**Carbonyl reductase (I79_022355), Cricetulus griseus**

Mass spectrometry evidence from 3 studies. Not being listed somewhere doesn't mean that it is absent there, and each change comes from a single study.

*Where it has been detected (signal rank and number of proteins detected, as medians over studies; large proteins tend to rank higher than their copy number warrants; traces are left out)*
  CHO-K1 cells; #1500 of 4200 (2 studies, 1000 to 2000)
  CHO-K1GS cells; #2200 of 4700 (1 study)

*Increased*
  stationary phase (168 h) vs exponential growth phase (96 h) [non-antibody-producing CHO-K1GS cells grown in shake-flask culture]: 1.5x (n=4)